## Cerberus (CER1), Homo sapiens

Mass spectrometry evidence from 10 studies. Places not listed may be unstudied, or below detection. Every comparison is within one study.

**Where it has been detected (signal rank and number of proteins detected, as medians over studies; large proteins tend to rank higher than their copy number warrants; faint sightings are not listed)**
- lentoid bodies  rank 3700 of 8700 (1 study)
- iPSC-derived cardiomyocytes  rank 4300 of 11000 (1 study)
- embryoid bodies  rank 2900 of 4700 (1 study)
- induced hepatocytes  rank 3400 of 5900 (1 study)

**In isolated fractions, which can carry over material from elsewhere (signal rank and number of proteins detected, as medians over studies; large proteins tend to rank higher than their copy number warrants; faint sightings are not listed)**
- 1411H cells, culture medium  rank 65 of 990 (1 study)
- induced pluripotent stem cells, culture medium  rank 460 of 1600 (1 study)

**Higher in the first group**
- human Huh7 hepatoma cells; 10 mM FAC with copper vs untreated: quantified only in 10 mM Cu-FAC (n=4)
- induced hepatocytes differentiated from human iPSCs in culture vs human induced pluripotent stem cells; induced hepatocytes vs iPSCs, both control: quantified only in iHep control (n=5)
- human Ff-I01 iPSCs differentiated into hepatocyte-like cells in 2D culture; day 4 of differentiation vs day 0 iPSCs: 75x (n=2)
- human Ff-I01 iPSCs differentiated into hepatocyte-like cells in 2D culture; day 7 of differentiation vs day 0 iPSCs: 39x (n=3)
- human Ff-I01 iPSCs differentiated into hepatocyte-like cells in 2D culture; day 9 of differentiation vs day 0 iPSCs: 14x (n=3)
- human Ff-I01 iPSCs differentiated into hepatocyte-like cells in 2D culture; day 11 of differentiation vs day 0 iPSCs: 10x (n=3); this study has 3 more such comparisons

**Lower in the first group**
- human induced pluripotent stem cells differentiated into keratinocytes in culture; day 17 of differentiation vs day 0: quantified only in Day 0 (n=5)
- pancreatic cells differentiated in vitro from human embryonic stem cell line HUES8; day 59 duct-like organoids vs day 13 pancreatic progenitors: 2.2x (n=3)